## Cricetulus griseus I79_022645, Programmed cell death protein 6

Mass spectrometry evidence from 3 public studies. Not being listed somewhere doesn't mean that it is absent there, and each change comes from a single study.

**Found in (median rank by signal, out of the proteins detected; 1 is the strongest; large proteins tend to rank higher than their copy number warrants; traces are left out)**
• CHO-K1 cells; no. 860 of 4400 (3 studies, 740 to 1200)
• CHO-K1GS cells; no. 1200 of 4700 (1 study)

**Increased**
• non-antibody-producing CHO-K1GS cells grown in shake-flask culture | stationary phase (168 h) vs exponential growth phase (96 h) | 1.6x (n=4)